# NCU04164 – RRM domain-containing protein in Neurospora crassa

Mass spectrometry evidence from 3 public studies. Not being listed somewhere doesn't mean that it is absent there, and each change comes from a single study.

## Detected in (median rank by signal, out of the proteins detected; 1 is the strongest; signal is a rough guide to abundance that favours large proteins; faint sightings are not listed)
cultured cells	no. 480 of 3200 (2 studies, 470 to 500)
conidia	no. 920 of 3600 (1 study)
mycelium	no. 1000 of 3600 (1 study)